**arhgdig Rho GDP dissociation inhibitor (GDI) gamma, Danio rerio [Q7SZQ6]**

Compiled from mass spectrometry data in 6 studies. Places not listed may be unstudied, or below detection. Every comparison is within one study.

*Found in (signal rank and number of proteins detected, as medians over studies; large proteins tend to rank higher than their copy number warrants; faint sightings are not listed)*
* sperm  no. 620 of 4700 (1 study)
* eye  no. 790 of 2700 (1 study)
* atrium  no. 1200 of 5300 (1 study)
* larval trunk  no. 1300 of 5700 (1 study)
* endothelial cells  no. 830 of 2000 (1 study)
* embryo  no. 1200 of 3800 (1 study)
* ventricle  no. 1600 of 5000 (1 study)